# CFAP144 – Cilia- and flagella-associated protein 144, Homo sapiens

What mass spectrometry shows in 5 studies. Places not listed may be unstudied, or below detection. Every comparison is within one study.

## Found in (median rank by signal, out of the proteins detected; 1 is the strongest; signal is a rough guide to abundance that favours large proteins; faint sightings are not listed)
urinary bladder [#750 of 1600 (1 study)]
ovarian tumor [#2600 of 8900 (1 study)]
bronchoalveolar lavage fluid [#2500 of 4600 (1 study)]
nasal epithelium ALI culture [#2600 of 4300 (1 study)]
nasal epithelium ALI culture (Homo sapiens with Severe acute respiratory syndrome coronavirus 2) [#2700 of 4300 (1 study)]

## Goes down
iPSC 201B7 vs parental dermal fibroblasts — human induced pluripotent stem cells 201B7 vs human dermal fibroblasts HDF1388 in culture — quantified only in Fibroblasts (n=3)